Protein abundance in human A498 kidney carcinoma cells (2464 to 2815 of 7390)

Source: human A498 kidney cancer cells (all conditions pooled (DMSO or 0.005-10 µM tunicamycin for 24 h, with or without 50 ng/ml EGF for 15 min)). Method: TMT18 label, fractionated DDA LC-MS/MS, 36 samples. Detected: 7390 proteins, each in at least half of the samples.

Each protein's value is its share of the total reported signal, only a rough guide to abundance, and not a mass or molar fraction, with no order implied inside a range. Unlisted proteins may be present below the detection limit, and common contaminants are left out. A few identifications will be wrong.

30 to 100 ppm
AAMP (Angio-associated migratory cell protein); AASDHPPT (L-aminoadipate-semialdehyde dehydrogenase-phosphopantetheinyl transferase); ACADSB (Short/branched chain specific acyl-CoA dehydrogenase, mitochondrial); ACP1 (Low molecular weight phosphotyrosine protein phosphatase); ACSF2 (Medium-chain acyl-CoA ligase ACSF2, mitochondrial); ACSS2 (Acetyl-coenzyme A synthetase, cytoplasmic); ACTR1A (Alpha-centractin); ALDH1A3 (Retinaldehyde dehydrogenase 3); ALDH6A1 (Methylmalonate-semialdehyde/malonate-semialdehyde dehydrogenase [acylating], mitochondrial); ALKBH5 (RNA demethylase ALKBH5); ANKMY2 (Ankyrin repeat and MYND domain-containing protein 2); ANKRD17 (Ankyrin repeat domain-containing protein 17); ANO10 (Anoctamin-10); APOL1 (Apolipoprotein L1); ARF6 (ADP-ribosylation factor 6); ARL1 (ADP-ribosylation factor-like protein 1); ARL6IP5 (PRA1 family protein 3); ARMC9 (LisH domain-containing protein ARMC9); ASAP2 (Arf-GAP with SH3 domain, ANK repeat and PH domain-containing protein 2); ASPSCR1 (Tether containing UBX domain for GLUT4); ATAD2 (ATPase family AAA domain-containing protein 2); ATG9A (Autophagy-related protein 9A); ATP1B3 (Sodium/potassium-transporting ATPase subunit beta-3); B2M (Beta-2-microglobulin); BCAP29 (B-cell receptor-associated protein 29); BICC1 (Protein bicaudal C homolog 1); BPTF (Nucleosome-remodeling factor subunit BPTF).
BTAF1 (TATA-binding protein-associated factor 172); CALCOCO2 (Calcium-binding and coiled-coil domain-containing protein 2); CASP6 (Caspase-6); CASP7 (Caspase-7); CC2D1B (Coiled-coil and C2 domain-containing protein 1B); CCDC86 (Coiled-coil domain-containing protein 86); CCDC9 (Coiled-coil domain-containing protein 9); CCDC93 (Coiled-coil domain-containing protein 93); CCZ1/CCZ1B (Vacuolar fusion protein CCZ1 homolog); CD276 (CD276 antigen); CD2BP2 (CD2 antigen cytoplasmic tail-binding protein 2); CD70 (CD70 antigen); CDC23 (Cell division cycle protein 23 homolog); CDC42BPA (Serine/threonine-protein kinase MRCK alpha); CEMIP2 (Cell surface hyaluronidase CEMIP2); CEP170B (Centrosomal protein of 170 kDa protein B); CHCHD4 (Mitochondrial intermembrane space import and assembly protein 40); CHD1 (Chromodomain-helicase-DNA-binding protein 1); CHMP3 (Charged multivesicular body protein 3); CHMP5 (Charged multivesicular body protein 5); CIRBP (Cold-inducible RNA-binding protein); CLCC1 (Chloride channel CLIC-like protein 1); CLPTM1L (Lipid scramblase CLPTM1L); CNPY4 (Protein canopy homolog 4); COASY (Bifunctional coenzyme A synthase); COG8 (Conserved oligomeric Golgi complex subunit 8); COL6A1 (Collagen alpha-1(VI) chain).
CPSF3 (Cleavage and polyadenylation specificity factor subunit 3); CPSF7 (Cleavage and polyadenylation specificity factor subunit 7); CREBBP (CREB-binding protein); CRELD2 (Protein disulfide isomerase CRELD2); CROT (Peroxisomal carnitine O-octanoyltransferase); CSRP2 (Cysteine and glycine-rich protein 2); CSTF3 (Cleavage stimulation factor subunit 3); CTCF (Transcriptional repressor CTCF); CTSH (Pro-cathepsin H); CWF19L1 (CWF19-like protein 1); DCAF7 (DDB1- and CUL4-associated factor 7); DCBLD2 (Discoidin, CUB and LCCL domain-containing protein 2); DCTD (Deoxycytidylate deaminase); DCUN1D1 (DCN1-like protein 1); DDX24 (ATP-dependent RNA helicase DDX24); DDX56 (Probable ATP-dependent RNA helicase DDX56); DENR (Density-regulated protein); DHX16 (Pre-mRNA-splicing factor ATP-dependent RNA helicase DHX16); DIS3L2 (DIS3-like exonuclease 2); DNASE2 (Deoxyribonuclease-2-alpha); DNPH1 (5-hydroxymethyl-dUMP N-hydrolase); DUSP3 (Dual specificity protein phosphatase 3); DVL2 (Segment polarity protein dishevelled homolog DVL-2); EARS2 (Nondiscriminating glutamyl-tRNA synthetase EARS2, mitochondrial); ECE1 (Endothelin-converting enzyme 1); ECHDC3 (Enoyl-CoA hydratase domain-containing protein 3, mitochondrial); EEF2K (Eukaryotic elongation factor 2 kinase).
EHBP1L1 (EH domain-binding protein 1-like protein 1); EIF2B4 (Translation initiation factor eIF2B subunit delta); EIF2D (Eukaryotic translation initiation factor 2D); ELMO3 (Engulfment and cell motility protein 3); ELP3 (Elongator complex protein 3); EMC8 (ER membrane protein complex subunit 8); EPHB2 (Ephrin type-B receptor 2); ETFDH (Electron transfer flavoprotein-ubiquinone oxidoreductase, mitochondrial); EXOSC7 (Exosome complex component RRP42); FAM3C (Protein FAM3C); FGF2 (Fibroblast growth factor 2); FLOT1 (Flotillin-1); FNDC3A (Fibronectin type-III domain-containing protein 3A); GALK2 (N-acetylgalactosamine kinase); GDA (Guanine deaminase); GEMIN4 (Gem-associated protein 4); GNA11 (Guanine nucleotide-binding protein subunit alpha-11); GNAQ (Guanine nucleotide-binding protein G(q) subunit alpha); GNG5/GNG5B (Guanine nucleotide-binding protein G(I)/G(S)/G(O) subunit gamma-5); GPKOW (G-patch domain and KOW motifs-containing protein); GPX4 (Phospholipid hydroperoxide glutathione peroxidase GPX4); GSDMD (Gasdermin-D); GUK1 (Guanylate kinase); H2AZ2/H2AZ1 (Histone H2A.V); HABP4 (Intracellular hyaluronan-binding protein 4); HARS2 (Histidine--tRNA ligase, mitochondrial); HAUS6 (HAUS augmin-like complex subunit 6).
HEATR5B (HEAT repeat-containing protein 5B); HGH1 (Protein HGH1 homolog); HINT2 (Adenosine 5'-monophosphoramidase HINT2); HK2 (Hexokinase-2); HLA-A (HLA class I histocompatibility antigen, A alpha chain); HLA-B (HLA class I histocompatibility antigen, B alpha chain); HMGB3 (High mobility group protein B3); HMGCL (Hydroxymethylglutaryl-CoA lyase, mitochondrial); HMGN2 (Non-histone chromosomal protein HMG-17); HNRNPLL (Heterogeneous nuclear ribonucleoprotein L-like); HOOK2 (Protein Hook homolog 2); HPS3 (BLOC-2 complex member HPS3); HSPBP1 (Hsp70-binding protein 1); IDI1 (Isopentenyl-diphosphate Delta-isomerase 1); IFT27 (Intraflagellar transport protein 27 homolog); IFT74 (Intraflagellar transport protein 74 homolog); IGF2BP2 (Insulin-like growth factor 2 mRNA-binding protein 2); IKBKG (NF-kappa-B essential modulator); ILKAP (Integrin-linked kinase-associated serine/threonine phosphatase 2C); INPPL1 (Phosphatidylinositol 3,4,5-trisphosphate 5-phosphatase 2); INTS13 (Integrator complex subunit 13); ITGA1 (Integrin alpha-1); ITPRID2 (Protein ITPRID2); KCNMA1 (Calcium-activated potassium channel subunit alpha-1); KCTD9 (BTB/POZ domain-containing protein KCTD9); KDM1A (Lysine-specific histone demethylase 1A); KIF14 (Kinesin-like protein KIF14).
KIF4A (Chromosome-associated kinesin KIF4A); KIFBP (KIF-binding protein); KYAT3 (Kynurenine--oxoglutarate transaminase 3); LAMTOR3 (Ragulator complex protein LAMTOR3); LANCL1 (Glutathione S-transferase LANCL1); LDLR (Low-density lipoprotein receptor); LIN7C (Protein lin-7 homolog C); LNPEP (Leucyl-cystinyl aminopeptidase); LSM2 (U6 snRNA-associated Sm-like protein LSm2); M6PR (Cation-dependent mannose-6-phosphate receptor); MAD2L1 (Mitotic spindle assembly checkpoint protein MAD2A); MAN2A1 (Alpha-mannosidase 2); MDC1 (Mediator of DNA damage checkpoint protein 1); METTL1 (tRNA (guanine-N(7)-)-methyltransferase); MFN1 (Mitofusin-1); MGST3 (Glutathione S-transferase 3, mitochondrial); MICAL1 ([F-actin]-monooxygenase MICAL1); MICAL2 ([F-actin]-monooxygenase MICAL2); MOB1A (MOB kinase activator 1A); MPDZ (Multiple PDZ domain protein); MRPL13 (Large ribosomal subunit protein uL13m); MRPL37 (Large ribosomal subunit protein mL37); MRPL46 (Large ribosomal subunit protein mL46); MRPS2 (Small ribosomal subunit protein uS2m); MRPS34 (Small ribosomal subunit protein mS34); MRPS5 (Small ribosomal subunit protein uS5m); MT-CO2 (Cytochrome c oxidase subunit 2).
MTR (Methionine synthase); MTUS1 (Microtubule-associated tumor suppressor 1); MYCBP (c-Myc-binding protein); MYH10 (Myosin-10); MYL9 (Myosin regulatory light polypeptide 9); NACC1 (Nucleus accumbens-associated protein 1); NADK2 (NAD kinase 2, mitochondrial); NAPRT (Nicotinate phosphoribosyltransferase); NDRG3 (Protein NDRG3); NDUFA12 (NADH dehydrogenase [ubiquinone] 1 alpha subcomplex subunit 12); NDUFS4 (NADH dehydrogenase [ubiquinone] iron-sulfur protein 4, mitochondrial); NDUFS5 (NADH dehydrogenase [ubiquinone] iron-sulfur protein 5); NECAP2 (Adaptin ear-binding coat-associated protein 2); NEK7 (Serine/threonine-protein kinase Nek7); NELFB (Negative elongation factor B); NFIC (Nuclear factor 1 C-type); NHP2 (H/ACA ribonucleoprotein complex subunit 2); NHSL3 (NHS-like protein 3); NKRF (NF-kappa-B-repressing factor); NOB1 (RNA-binding protein NOB1); NOC4L (Nucleolar complex protein 4 homolog); NOL10 (Nucleolar protein 10); NR0B1 (Nuclear receptor subfamily 0 group B member 1); NSRP1 (Nuclear speckle splicing regulatory protein 1); NTMT1 (N-terminal Xaa-Pro-Lys N-methyltransferase 1); NUDT9 (ADP-ribose pyrophosphatase, mitochondrial); NUMB (Protein numb homolog).
NXN (Nucleoredoxin); ODR4 (Protein odr-4 homolog); OS9 (Protein OS-9); OSBPL8 (Oxysterol-binding protein-related protein 8); OTUD4 (OTU domain-containing protein 4); OXSR1 (Serine/threonine-protein kinase OSR1); PAFAH1B2 (Platelet-activating factor acetylhydrolase IB subunit alpha2); PAPOLA (Poly(A) polymerase alpha); PBK (Lymphokine-activated killer T-cell-originated protein kinase); PCBD1 (Pterin-4-alpha-carbinolamine dehydratase); PDE11A (Dual 3',5'-cyclic-AMP and -GMP phosphodiesterase 11A); PDHX (Pyruvate dehydrogenase protein X component, mitochondrial); PDLIM2 (PDZ and LIM domain protein 2); PELO (Protein pelota homolog); PFDN5 (Prefoldin subunit 5); PFKFB2 (6-phosphofructo-2-kinase/fructose-2,6-bisphosphatase 2); PGAM5 (Serine/threonine-protein phosphatase PGAM5, mitochondrial); PHAX (Phosphorylated adapter RNA export protein); PIEZO1 (Piezo-type mechanosensitive ion channel component 1); PIK3C3 (Phosphatidylinositol 3-kinase catalytic subunit type 3); PKN1 (Serine/threonine-protein kinase N1); PKN2 (Serine/threonine-protein kinase N2); PLBD2 (Putative phospholipase B-like 2); PLEKHA6 (Pleckstrin homology domain-containing family A member 6); PLXNA1 (Plexin-A1); PNO1 (RNA-binding protein PNO1); POLR1E (DNA-directed RNA polymerase I subunit RPA49).
PPIC (Peptidyl-prolyl cis-trans isomerase C); PPIE (Peptidyl-prolyl cis-trans isomerase E); PPIL1 (Peptidyl-prolyl cis-trans isomerase-like 1); PPP1R2/PPP1R2B (Protein phosphatase inhibitor 2); PPP1R8 (Nuclear inhibitor of protein phosphatase 1); PPP1R9A (Neurabin-1); PPP4R1 (Serine/threonine-protein phosphatase 4 regulatory subunit 1); PPP6R3 (Serine/threonine-protein phosphatase 6 regulatory subunit 3); PPT1 (Palmitoyl-protein thioesterase 1); PRKAR1B (cAMP-dependent protein kinase type I-beta regulatory subunit); PRKCD (Protein kinase C delta type); PRMT3 (Protein arginine N-methyltransferase 3); PRP4K (Serine/threonine-protein kinase PRP4 homolog); PSME3IP1 (PSME3-interacting protein); PTGIS (Prostacyclin synthase); PTPN14 (Tyrosine-protein phosphatase non-receptor type 14); QKI (KH domain-containing RNA-binding protein QKI); QTRT1 (Queuine tRNA-ribosyltransferase catalytic subunit 1); RABGEF1 (Rab5 GDP/GTP exchange factor); RAPH1 (Ras-associated and pleckstrin homology domains-containing protein 1); RB1CC1 (RB1-inducible coiled-coil protein 1); RBBP9 (Serine hydrolase RBBP9); RBMS1 (RNA-binding motif, single-stranded-interacting protein 1); REEP5 (Receptor expression-enhancing protein 5); RELCH (RAB11-binding protein RELCH); RFC3 (Replication factor C subunit 3); RIPK2 (Receptor-interacting serine/threonine-protein kinase 2).
RMDN3 (Regulator of microtubule dynamics protein 3); RNF114 (E3 ubiquitin-protein ligase RNF114); RPL29 (Large ribosomal subunit protein eL29); RPL38 (Large ribosomal subunit protein eL38); RPRD1B (Regulation of nuclear pre-mRNA domain-containing protein 1B); RPS26/RPS26P11 (Small ribosomal subunit protein eS26); RPS28 (Small ribosomal subunit protein eS28); RPS6KB1 (Ribosomal protein S6 kinase beta-1); RRAGA/RRAGB (Ras-related GTP-binding protein A); RRAGC (Ras-related GTP-binding protein C); RRAS2 (Ras-related protein R-Ras2); RRM2 (Ribonucleoside-diphosphate reductase subunit M2); RRP15 (RRP15-like protein); SACM1L (Phosphatidylinositol-3-phosphatase SAC1); SAMD9 (Sterile alpha motif domain-containing protein 9); SAMHD1 (Deoxynucleoside triphosphate triphosphohydrolase SAMHD1); SCAF1 (Splicing factor, arginine/serine-rich 19); SCAMP1 (Secretory carrier-associated membrane protein 1); SCD (Stearoyl-CoA desaturase); SCO1 (Protein SCO1 homolog, mitochondrial); SDAD1 (Protein SDA1 homolog); SDCBP (Syntenin-1); SEC11A (Signal peptidase complex catalytic subunit SEC11A); SEH1L (Nucleoporin SEH1); SEL1L (Protein sel-1 homolog 1); SH3BGRL (Adapter SH3BGRL); SLC25A10 (Mitochondrial dicarboxylate carrier).
SLC25A12 (Electrogenic aspartate/glutamate antiporter SLC25A12, mitochondrial); SLC4A2 (Anion exchange protein 2); SLC4A7 (Sodium bicarbonate cotransporter 3); SMARCC1 (SWI/SNF complex subunit SMARCC1); SMARCD2 (SWI/SNF-related matrix-associated actin-dependent regulator of chromatin subfamily D member 2); SMARCE1 (SWI/SNF-related matrix-associated actin-dependent regulator of chromatin subfamily E member 1); SMN1 (Survival motor neuron protein); SMYD5 (Protein-lysine N-trimethyltransferase SMYD5); SNCA (Alpha-synuclein); SNRPF (Small nuclear ribonucleoprotein F); SNX27 (Sorting nexin-27); SNX3 (Sorting nexin-3); SNX8 (Sorting nexin-8); SPAST (Spastin); SPATA20 (Spermatogenesis-associated protein 20); SPATS2 (Spermatogenesis-associated serine-rich protein 2); SPCS3 (Signal peptidase complex subunit 3); SQLE (Squalene monooxygenase); SRPK1 (SRSF protein kinase 1); SRRM1 (Serine/arginine repetitive matrix protein 1); SSH3 (Protein phosphatase Slingshot homolog 3); STAT5B/STAT5A (Signal transducer and activator of transcription 5B); STAU2 (Double-stranded RNA-binding protein Staufen homolog 2); STBD1 (Starch-binding domain-containing protein 1); STK38 (Serine/threonine-protein kinase 38); STK39 (STE20/SPS1-related proline-alanine-rich protein kinase); SURF6 (Surfeit locus protein 6).
SYNC (Syncoilin); TBC1D8B (TBC1 domain family member 8B); TBXAS1 (Thromboxane-A synthase); TCAF1 (TRPM8 channel-associated factor 1); TCIRG1 (V-type proton ATPase 116 kDa subunit a 3); TDRD7 (Tudor domain-containing protein 7); TGFB1I1 (Transforming growth factor beta-1-induced transcript 1 protein); TGFBI (Transforming growth factor-beta-induced protein ig-h3); THADA (tRNA (32-2'-O)-methyltransferase regulator THADA); TIMM13 (Mitochondrial import inner membrane translocase subunit Tim13); TK1 (Thymidine kinase, cytosolic); TMEM209 (Transmembrane protein 209); TMEM33 (Transmembrane protein 33); TMT1B (Thiol S-methyltransferase TMT1B); TMTC3 (Protein O-mannosyl-transferase TMTC3); TOLLIP (Toll-interacting protein); TOM1L2 (TOM1-like protein 2); TOMM22 (Mitochondrial import receptor subunit TOM22 homolog); TOR4A (Torsin-4A); TPMT (Thiopurine S-methyltransferase); TRADD (Tumor necrosis factor receptor type 1-associated DEATH domain protein); TRAFD1 (TRAF-type zinc finger domain-containing protein 1); TRIM22 (E3 ubiquitin-protein ligase TRIM22); TRIM56 (E3 ubiquitin-protein ligase TRIM56); TRMT5 (tRNA (guanine(37)-N(1))-methyltransferase); TSC22D4 (TSC22 domain family protein 4); TTC38 (Tetratricopeptide repeat protein 38).
TUBA1A/TUBA3D/TUBA3C/… (Tubulin alpha-1A chain); TUBGCP3 (Gamma-tubulin complex component 3); TXN2 (Thioredoxin, mitochondrial); UBA7 (Ubiquitin-like modifier-activating enzyme 7); UBASH3B (Ubiquitin-associated and SH3 domain-containing protein B); UBLCP1 (Ubiquitin-like domain-containing CTD phosphatase 1); UBR1 (E3 ubiquitin-protein ligase UBR1); UBR7 (Putative E3 ubiquitin-protein ligase UBR7); UBXN7 (UBX domain-containing protein 7); UFM1 (Ubiquitin-fold modifier 1); UFSP2 (Ufm1-specific protease 2); UPP1 (Uridine phosphorylase 1); URB1 (Nucleolar pre-ribosomal-associated protein 1); VAMP8 (Vesicle-associated membrane protein 8); VIRMA (Protein virilizer homolog); VPS45 (Vacuolar protein sorting-associated protein 45); VPS50 (Syndetin); WASF2 (Actin-binding protein WASF2); WBP2 (WW domain-binding protein 2); WDR33 (pre-mRNA 3' end processing protein WDR33); WDR55 (WD repeat-containing protein 55); WDR82 (WD repeat-containing protein 82); WIPF2 (WAS/WASL-interacting protein family member 2); WIZ (Protein Wiz); XPO4 (Exportin-4); YTHDF2 (YTH domain-containing family protein 2); ZC3H4 (Zinc finger CCCH domain-containing protein 4).
ZMAT2 (Zinc finger matrin-type protein 2).